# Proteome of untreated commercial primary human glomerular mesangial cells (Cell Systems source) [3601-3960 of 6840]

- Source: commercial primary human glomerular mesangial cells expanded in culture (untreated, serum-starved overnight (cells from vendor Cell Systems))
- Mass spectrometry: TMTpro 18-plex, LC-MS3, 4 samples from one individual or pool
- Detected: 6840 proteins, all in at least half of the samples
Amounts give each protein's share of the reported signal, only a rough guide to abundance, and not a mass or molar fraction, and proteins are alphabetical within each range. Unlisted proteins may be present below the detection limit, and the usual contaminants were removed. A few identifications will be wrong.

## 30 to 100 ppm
AAAS (Aladin); ABHD16A (Phosphatidylserine lipase ABHD16A); ACSF3 (Malonate--CoA ligase ACSF3, mitochondrial); ACTBL2 (Beta-actin-like protein 2); ACTR8 (Actin-related protein 8); ADAM17 (Disintegrin and metalloproteinase domain-containing protein 17); AGRN (Agrin); ALDH3A2 (Aldehyde dehydrogenase family 3 member A2); ALG1 (Chitobiosyldiphosphodolichol beta-mannosyltransferase); ALKBH3 (Alpha-ketoglutarate-dependent dioxygenase alkB homolog 3); ANAPC7 (Anaphase-promoting complex subunit 7); ANKRD13A (Ankyrin repeat domain-containing protein 13A).
ARAP3 (Arf-GAP with Rho-GAP domain, ANK repeat and PH domain-containing protein 3); ARHGAP23 (Rho GTPase-activating protein 23); ARHGDIB (Rho GDP-dissociation inhibitor 2); ARL6IP5 (PRA1 family protein 3); ARL8B (ADP-ribosylation factor-like protein 8B); ARMCX1 (Armadillo repeat-containing X-linked protein 1); ATL1 (Atlastin-1); ATOX1 (Copper transport protein ATOX1); ATP5F1E (ATP synthase F(1) complex subunit epsilon, mitochondrial); ATP6AP1 (V-type proton ATPase subunit S1); ATP6V0A2 (V-type proton ATPase 116 kDa subunit a 2); ATP9A (Probable phospholipid-transporting ATPase IIA).
AUP1 (Lipid droplet-regulating VLDL assembly factor AUP1); BAG5 (BAG family molecular chaperone regulator 5); BBS4 (BBSome complex member BBS4); BCKDHB (2-oxoisovalerate dehydrogenase subunit beta, mitochondrial); BECN1 (Beclin-1); BLTP3B (Bridge-like lipid transfer protein family member 3B); BPTF (Nucleosome-remodeling factor subunit BPTF); BST1 (ADP-ribosyl cyclase/cyclic ADP-ribose hydrolase 2); C1GALT1C1 (C1GALT1-specific chaperone 1); C1QBP (Complement component 1 Q subcomponent-binding protein, mitochondrial); C3orf38 (Uncharacterized protein C3orf38); CARD10 (Caspase recruitment domain-containing protein 10).
CARS2 (Probable cysteine--tRNA ligase, mitochondrial); CBFB (Core-binding factor subunit beta); CBLB (E3 ubiquitin-protein ligase CBL-B); CCDC51 (Mitochondrial potassium channel); CDC37L1 (Hsp90 co-chaperone Cdc37-like 1); CDK2 (Cyclin-dependent kinase 2); CDK9 (Cyclin-dependent kinase 9); CDKL5 (Cyclin-dependent kinase-like 5); CENPF (Centromere protein F); CEP131 (Centrosomal protein of 131 kDa); CEP43 (Centrosomal protein 43); CERS2 (Ceramide synthase 2).
CFAP20 (Cilia- and flagella-associated protein 20); CIZ1 (Cip1-interacting zinc finger protein); CLCN3 (H(+)/Cl(-) exchange transporter 3); CNOT7 (CCR4-NOT transcription complex subunit 7); COMMD10 (COMM domain-containing protein 10); COQ9 (Ubiquinone biosynthesis protein COQ9, mitochondrial); CSGALNACT2 (Chondroitin sulfate N-acetylgalactosaminyltransferase 2); CSTF1 (Cleavage stimulation factor subunit 1); CTDP1 (RNA polymerase II subunit A C-terminal domain phosphatase); CTR9 (RNA polymerase-associated protein CTR9 homolog); CYB5A (Cytochrome b5); CYP27A1 (Sterol 26-hydroxylase, mitochondrial).
DAAM2 (Disheveled-associated activator of morphogenesis 2); DAGLB (Diacylglycerol lipase-beta); DCAF7 (DDB1- and CUL4-associated factor 7); DCBLD2 (Discoidin, CUB and LCCL domain-containing protein 2); DCUN1D3 (DCN1-like protein 3); DCXR (L-xylulose reductase); DDHD1 (Phospholipase DDHD1); DDX10 (Probable ATP-dependent RNA helicase DDX10); DDX47 (Probable ATP-dependent RNA helicase DDX47); DDX52 (Probable ATP-dependent RNA helicase DDX52); DGKH (Diacylglycerol kinase eta); DIAPH3 (Protein diaphanous homolog 3).
DIMT1 (Dimethyladenosine transferase); DIP2C (Disco-interacting protein 2 homolog C); DIPK2A (Divergent protein kinase domain 2A); DNAJB12 (DnaJ homolog subfamily B member 12); DNAJC16 (DnaJ homolog subfamily C member 16); DPCD (Protein DPCD); DPYD (Dihydropyrimidine dehydrogenase [NADP(+)]); DPYSL4 (Dihydropyrimidinase-related protein 4); DSEL (Dermatan-sulfate epimerase-like protein); DTD1 (D-aminoacyl-tRNA deacylase 1); EDEM3 (ER degradation-enhancing alpha-mannosidase-like protein 3); EIF4E2 (Eukaryotic translation initiation factor 4E type 2).
EIF5B (Eukaryotic translation initiation factor 5B); ELP6 (Elongator complex protein 6); EMC10 (ER membrane protein complex subunit 10); EMC8 (ER membrane protein complex subunit 8); ENOPH1 (Enolase-phosphatase E1); ERI1 (3'-5' exoribonuclease 1); ERLEC1 (Endoplasmic reticulum lectin 1); ESF1 (ESF1 homolog); EXOSC2 (Exosome complex component RRP4); FAM20B (Glycosaminoglycan xylosylkinase); FHIP2B (FHF complex subunit HOOK-interacting protein 2B); FIG4 (Polyphosphoinositide phosphatase).
FKBP8 (Peptidyl-prolyl cis-trans isomerase FKBP8); FNBP4 (Formin-binding protein 4); FOXK2 (Forkhead box protein K2); FSD1 (Fibronectin type III and SPRY domain-containing protein 1); FTL (Ferritin light chain); FXR2 (RNA-binding protein FXR2); GAA (Lysosomal alpha-glucosidase); GALM (Galactose mutarotase); GALNT6 (Polypeptide N-acetylgalactosaminyltransferase 6); GATAD2A (Transcriptional repressor p66-alpha); GDAP2 (Ganglioside-induced differentiation-associated protein 2); GFUS (GDP-L-fucose synthase).
GGPS1 (Geranylgeranyl pyrophosphate synthase); GNB5 (Guanine nucleotide-binding protein subunit beta-5); GNL3L (Guanine nucleotide-binding protein-like 3-like protein); GOLT1B (Vesicle transport protein GOT1B); GORAB (RAB6-interacting golgin); GPAA1 (GPI-anchor transamidase component GPAA1); GPR108 (Protein GPR108); GPRIN1 (G protein-regulated inducer of neurite outgrowth 1); GSTT2B (Glutathione S-transferase theta-2B); GSTZ1 (Maleylacetoacetate isomerase); GTF2A2 (Transcription initiation factor IIA subunit 2); GTF3C5 (General transcription factor 3C polypeptide 5).
GUF1 (Translation factor GUF1, mitochondrial); HACL1 (2-hydroxyacyl-CoA lyase 1); HAUS4 (HAUS augmin-like complex subunit 4); HDAC3 (Histone deacetylase 3); HDAC5 (Histone deacetylase 5); HELZ (Probable helicase with zinc finger domain); HLA-C (HLA class I histocompatibility antigen, C alpha chain); HMG20A (High mobility group protein 20A); HMGN1 (Non-histone chromosomal protein HMG-14); HYCC1 (Hyccin); IBTK (Inhibitor of Bruton tyrosine kinase); ICAM1 (Intercellular adhesion molecule 1).
IFT140 (Intraflagellar transport protein 140 homolog); IFT80 (Intraflagellar transport protein 80 homolog); IMPACT (Protein IMPACT); INPP5F (Phosphatidylinositide phosphatase SAC2); INPP5K (Inositol polyphosphate 5-phosphatase K); INTS11 (Integrator complex subunit 11); INTS3 (Integrator complex subunit 3); INTS4 (Integrator complex subunit 4); IREB2 (Iron-responsive element-binding protein 2); IRGQ (Immunity-related GTPase family Q protein); IRS2 (Insulin receptor substrate 2); JAM3 (Junctional adhesion molecule C).
JCAD (Junctional cadherin 5-associated protein); KATNB1 (Katanin p80 WD40 repeat-containing subunit B1); KDELR1 (ER lumen protein-retaining receptor 1); KDSR (3-ketodihydrosphingosine reductase); KHDRBS3 (KH domain-containing, RNA-binding, signal transduction-associated protein 3); KHNYN (Protein KHNYN); KIF11 (Kinesin-like protein KIF11); KIF16B (Kinesin-like protein KIF16B); KPNA6 (Importin subunit alpha-7); KRAS (GTPase KRas); LCMT1 (Leucine carboxyl methyltransferase 1); LDLR (Low-density lipoprotein receptor).
LONP2 (Lon protease homolog 2, peroxisomal); LRRC8A (Volume-regulated anion channel subunit LRRC8A); LSM14B (Protein LSM14 homolog B); LSM4 (U6 snRNA-associated Sm-like protein LSm4); LTBP3 (Latent-transforming growth factor beta-binding protein 3); MADD (MAP kinase-activating death domain protein); MAN2B2 (Epididymis-specific alpha-mannosidase); MAP3K4 (Mitogen-activated protein kinase kinase kinase 4); MAPRE2 (Microtubule-associated protein RP/EB family member 2); MARVELD1 (MARVEL domain-containing protein 1); MB21D2 (Nucleotidyltransferase MB21D2); MCU (Calcium uniporter protein, mitochondrial).
MECP2 (Methyl-CpG-binding protein 2); MED15 (Mediator of RNA polymerase II transcription subunit 15); MED18 (Mediator of RNA polymerase II transcription subunit 18); MINDY3 (Ubiquitin carboxyl-terminal hydrolase MINDY-3); MKRN2 (E3 ubiquitin-protein ligase makorin-2); MMGT1 (ER membrane protein complex subunit 5); MPV17 (Mitochondrial inner membrane protein Mpv17); MRI1 (Methylthioribose-1-phosphate isomerase); MRPL38 (Large ribosomal subunit protein mL38); MRPL4 (Large ribosomal subunit protein uL4m); MRPL47 (Large ribosomal subunit protein uL29m); MSRA (Mitochondrial peptide methionine sulfoxide reductase).
MTHFS (5-formyltetrahydrofolate cyclo-ligase); MTIF2 (Translation initiation factor IF-2, mitochondrial); MTMR9 (Myotubularin-related protein 9); MTX1 (Metaxin-1); MTX2 (Metaxin-2); MYADM (Myeloid-associated differentiation marker); MYO10 (Unconventional myosin-X); NACC1 (Nucleus accumbens-associated protein 1); NAPRT (Nicotinate phosphoribosyltransferase); NCK2 (Cytoplasmic protein NCK2); NCOA5 (Nuclear receptor coactivator 5); NDC1 (Nucleoporin NDC1).
NDST1 (Bifunctional heparan sulfate N-deacetylase/N-sulfotransferase 1); NDUFA8 (NADH dehydrogenase [ubiquinone] 1 alpha subcomplex subunit 8); NDUFB3 (NADH dehydrogenase [ubiquinone] 1 beta subcomplex subunit 3); NDUFB9 (NADH dehydrogenase [ubiquinone] 1 beta subcomplex subunit 9); NDUFS5 (NADH dehydrogenase [ubiquinone] iron-sulfur protein 5); NFATC4 (Nuclear factor of activated T-cells, cytoplasmic 4); NIPSNAP3A (Protein NipSnap homolog 3A); NMRAL1 (NmrA-like family domain-containing protein 1); NOB1 (RNA-binding protein NOB1); NRP2 (Neuropilin-2); NSRP1 (Nuclear speckle splicing regulatory protein 1); NUDT16L1 (Tudor-interacting repair regulator protein).
NUP85 (Nuclear pore complex protein Nup85); OSBPL10 (Oxysterol-binding protein-related protein 10); PAM (Peptidyl-glycine alpha-amidating monooxygenase); PBK (Lymphokine-activated killer T-cell-originated protein kinase); PCYOX1L (Prenylcysteine oxidase 1-like); PDCD5 (Programmed cell death protein 5); PDRG1 (p53 and DNA damage-regulated protein 1); PEA15 (Astrocytic phosphoprotein PEA-15); PGGT1B (Geranylgeranyl transferase type-1 subunit beta); PHC2 (Polyhomeotic-like protein 2); PI4KB (Phosphatidylinositol 4-kinase beta); PIBF1 (Progesterone-induced-blocking factor 1).
PIGU (GPI-anchor transamidase component PIGU); PITHD1 (PITH domain-containing protein 1); PITPNC1 (Cytoplasmic phosphatidylinositol transfer protein 1); PLCB1 (1-phosphatidylinositol 4,5-bisphosphate phosphodiesterase beta-1); PLD1 (Phospholipase D1); PLEKHM2 (Pleckstrin homology domain-containing family M member 2); PLSCR3 (Phospholipid scramblase 3); POLR2M (DNA-directed RNA polymerase II subunit GRINL1A); POLR3C (DNA-directed RNA polymerase III subunit RPC3); POLR3E (DNA-directed RNA polymerase III subunit RPC5); PPFIBP2 (Liprin-beta-2); PPHLN1 (Periphilin-1).
PPP2R1B (Serine/threonine-protein phosphatase 2A 65 kDa regulatory subunit A beta isoform); PRAF2 (PRA1 family protein 2); PREB (Guanine nucleotide-exchange factor SEC12); PRMT9 (Protein arginine N-methyltransferase 9); PRPF39 (Pre-mRNA-processing factor 39); PRXL2B (Prostamide/prostaglandin F synthase); PSMB3 (Proteasome subunit beta type-3); PSMB8 (Proteasome subunit beta type-8); PSMD10 (26S proteasome non-ATPase regulatory subunit 10); PTCD3 (Small ribosomal subunit protein mS39); PXMP4 (Peroxisomal membrane protein 4); QSOX1 (Sulfhydryl oxidase 1).
RAF1 (RAF proto-oncogene serine/threonine-protein kinase); RAP1B (Ras-related protein Rap-1b); RBM6 (RNA-binding protein 6); RBPMS (RNA-binding protein with multiple splicing); RCOR3 (REST corepressor 3); REEP4 (Receptor expression-enhancing protein 4); RFT1 (Man(5)GlcNAc(2)-PP-dolichol translocation protein RFT1); RGS10 (Regulator of G-protein signaling 10); RHOA (Transforming protein RhoA); RHOT1 (Mitochondrial Rho GTPase 1); RIC1 (Guanine nucleotide exchange factor subunit RIC1); RIOX2 (Ribosomal oxygenase 2).
RIPOR1 (Rho family-interacting cell polarization regulator 1); RNF31 (E3 ubiquitin-protein ligase RNF31); RPA3 (Replication protein A 14 kDa subunit); RPAP1 (RNA polymerase II-associated protein 1); RPIA (Ribose-5-phosphate isomerase); RPL14 (Large ribosomal subunit protein eL14); RPP38 (Ribonuclease P protein subunit p38); RPS6KA4 (Ribosomal protein S6 kinase alpha-4); RRP9 (U3 small nucleolar RNA-interacting protein 2); RSBN1L (Lysine-specific demethylase RSBN1L); RTCA (RNA 3'-terminal phosphate cyclase); RUFY3 (Protein RUFY3).
SAMD9L (Sterile alpha motif domain-containing protein 9-like); SAP30BP (SAP30-binding protein); SAR1A (Small COPII coat GTPase SAR1A); SART1 (U4/U6.U5 tri-snRNP-associated protein 1); SBF2 (Myotubularin-related protein 13); SCO2 (Protein SCO2 homolog, mitochondrial); SCRN3 (Secernin-3); SDSL (Serine dehydratase-like); SEC14L1 (SEC14-like protein 1); SEMA3B (Semaphorin-3B); SETX (Probable helicase senataxin); SH3GLB1 (Endophilin-B1).
SIRT1 (NAD-dependent protein deacetylase sirtuin-1); SLC12A6 (Solute carrier family 12 member 6); SLC1A4 (Neutral amino acid transporter A); SLC20A2 (Sodium-dependent phosphate transporter 2); SLC25A12 (Electrogenic aspartate/glutamate antiporter SLC25A12, mitochondrial); SLC26A2 (Sulfate transporter); SLC27A4 (Long-chain fatty acid transport protein 4); SLC35A4 (SLC35A4 upstream open reading frame protein); SLC38A1 (Sodium-coupled neutral amino acid symporter 1); SLC4A7 (Sodium bicarbonate cotransporter 3); SLC6A6 (Sodium- and chloride-dependent taurine transporter); SLMAP (Sarcolemmal membrane-associated protein).
SMARCAL1 (SWI/SNF-related matrix-associated actin-dependent regulator of chromatin subfamily A-like protein 1); SMPD1 (Sphingomyelin phosphodiesterase); SMPDL3A (Cyclic GMP-AMP phosphodiesterase SMPDL3A); SNAPIN (SNARE-associated protein Snapin); SNRPE (Small nuclear ribonucleoprotein E); SNX12 (Sorting nexin-12); SNX14 (Sorting nexin-14); SNX21 (Sorting nexin-21); SOCS2 (Suppressor of cytokine signaling 2); SPCS3 (Signal peptidase complex subunit 3); SRC (Proto-oncogene tyrosine-protein kinase Src); SRSF10 (Serine/arginine-rich splicing factor 10).
SSH1 (Protein phosphatase Slingshot homolog 1); STON1 (Stonin-1); STXBP6 (Syntaxin-binding protein 6); SUZ12 (Polycomb protein SUZ12); SYDE1 (Rho GTPase-activating protein SYDE1); TAF4 (Transcription initiation factor TFIID subunit 4); TASOR (Protein TASOR); TBCK (TBC domain-containing protein kinase-like protein); TELO2 (Telomere length regulation protein TEL2 homolog); TMCC1 (Transmembrane and coiled-coil domains protein 1); TMEM11 (Transmembrane protein 11, mitochondrial); TNFRSF11B (Tumor necrosis factor receptor superfamily member 11B).
TOP2A (DNA topoisomerase 2-alpha); TPD52L1 (Tumor protein D53); TPM3 (Tropomyosin alpha-3 chain); TRA2B (Transformer-2 protein homolog beta); TRAF6 (TNF receptor-associated factor 6); TRIM2 (Tripartite motif-containing protein 2); TRIM22 (E3 ubiquitin-protein ligase TRIM22); TRIM24 (Transcription intermediary factor 1-alpha); TRIP13 (Pachytene checkpoint protein 2 homolog); TRMT1 (tRNA (guanine(26)-N(2))-dimethyltransferase); TRMT5 (tRNA (guanine(37)-N(1))-methyltransferase); TSPAN14 (Tetraspanin-14).
TSPAN31 (Tetraspanin-31); TSPO (Translocator protein); TTC27 (Tetratricopeptide repeat protein 27); TTF2 (Transcription termination factor 2); TTYH3 (Protein tweety homolog 3); TUBGCP5 (Gamma-tubulin complex component 5); TXNDC9 (Thioredoxin domain-containing protein 9); TXNL4A (Thioredoxin-like protein 4A); UBE2V1 (Ubiquitin-conjugating enzyme E2 variant 1); UBL4A (Ubiquitin-like protein 4A); UBXN7 (UBX domain-containing protein 7); UHRF2 (E3 ubiquitin-protein ligase UHRF2).
UQCRFS1P1 (Putative cytochrome b-c1 complex subunit Rieske-like protein 1); UQCRQ (Cytochrome b-c1 complex subunit 8); UTP25 (U3 small nucleolar RNA-associated protein 25 homolog); UTP4 (U3 small nucleolar RNA-associated protein 4 homolog); VAMP7 (Vesicle-associated membrane protein 7); VPS25 (Vacuolar protein-sorting-associated protein 25); VPS26C (Vacuolar protein sorting-associated protein 26C); VPS37A (Vacuolar protein sorting-associated protein 37A); WASHC2A (WASH complex subunit 2A); WBP2 (WW domain-binding protein 2); WBP4 (WW domain-binding protein 4); WDR13 (WD repeat-containing protein 13).
WDR45B (WD repeat domain phosphoinositide-interacting protein 3); WDR55 (WD repeat-containing protein 55); WDR91 (WD repeat-containing protein 91); WIPF2 (WAS/WASL-interacting protein family member 2); WWC2 (Protein WWC2); XIAP (E3 ubiquitin-protein ligase XIAP); ZDHHC13 (Palmitoyltransferase ZDHHC13); ZDHHC17 (Palmitoyltransferase ZDHHC17); ZFAND6 (AN1-type zinc finger protein 6); ZFYVE9 (Zinc finger FYVE domain-containing protein 9); ZNF516 (Zinc finger protein 516); ZNF579 (Zinc finger protein 579).